**Plasmodium falciparum PF3D7_0722100 – Protein pelota homolog [Q8I6Z3]**

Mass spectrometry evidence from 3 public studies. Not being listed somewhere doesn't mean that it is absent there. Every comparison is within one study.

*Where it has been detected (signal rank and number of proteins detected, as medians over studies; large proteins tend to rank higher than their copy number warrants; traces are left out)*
gametocytes  rank 2400 of 4700 (1 study)
cultured cells  rank 2200 of 3800 (2 studies, 2100 to 2300)
asexual blood stage (Plasmodium falciparum with Homo sapiens)  rank 3200 of 5900 (1 study)

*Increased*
GID2 knockout vs wild type [Plasmodium falciparum parasites in cultured human red blood cells, whole cell lysate]: 1.6-fold (n=5)